Escherichia coli Diaminopropionate ammonia-lyase (ygeX)

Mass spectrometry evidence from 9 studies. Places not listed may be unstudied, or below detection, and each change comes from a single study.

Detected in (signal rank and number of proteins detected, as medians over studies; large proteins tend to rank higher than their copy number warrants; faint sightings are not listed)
- adhered cells [rank 580 of 950 (1 study)]
- biofilm [rank 1200 of 2100 (2 studies, 730 to 1600)]

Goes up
- human serum vs RPMI medium, 2 h [Escherichia coli clinical strain MS14387 cells]: 4.7× (n=6)
- tusA deletion vs wild type [Escherichia coli BW25113 cells grown anaerobically in LB with nitrate]: quantified only in ΔtusA (n=3)
- corramycin (0.125x MIC) vs DMSO [Escherichia coli ATCC 25922 cells grown in LB to early stationary phase]: 4.2× (n=4)

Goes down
- soft HA gel (44 Pa) vs stiffer HA gel (2 kPa) [Escherichia coli K-12 cells adhered for 3 h to hyaluronic acid hydrogels]: 4.7× (n=3)
- periplasmic hGH production (DsbA signal peptide) vs empty vector [Escherichia coli W3110 Δrha cells carrying a rhamnose-inducible expression vector, grown in LB]: quantified only in empty vector (n=3)
- periplasmic hGH production (Hbp signal peptide) vs empty vector [Escherichia coli W3110 Δrha cells carrying a rhamnose-inducible expression vector, grown in LB]: quantified only in empty vector (n=3)
- 2,2'-dipyridyl (iron chelation) vs no chelator, in tusA deletion [Escherichia coli BW25113 cells grown anaerobically in LB with nitrate]: quantified only in ΔtusA (n=3)
- tolC ybjP double deletion vs wild type, stationary phase [Escherichia coli BW25113 cells grown in Mueller Hinton broth, stationary phase]: 3.1× (n=3)
- tsp deletion vs wild type [Escherichia coli K-12 MG1655 cells in late stationary phase LB culture]: 1.7× (n=3)